== Schizosaccharomyces pombe SPAC6G9.14 (Pumilio domain-containing protein C6G9.14) ==

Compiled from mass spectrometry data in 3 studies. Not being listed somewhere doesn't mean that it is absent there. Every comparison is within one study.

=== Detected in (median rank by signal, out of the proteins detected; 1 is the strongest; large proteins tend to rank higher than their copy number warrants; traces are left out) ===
* cultured cells  rank 2500 of 3600 (1 study)

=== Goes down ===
* Schizosaccharomyces pombe whole-cell lysates; phosphate-free medium for 12 h vs before starvation: 1.7x
* Schizosaccharomyces pombe whole-cell lysates; phosphate-free medium for 24 h vs before starvation: 2.9x
* culture medium of Schizosaccharomyces pombe cells grown in defined synthetic medium for 12 h; phosphate starvation for 12 h vs phosphate-replete medium: 1.8x (n=3)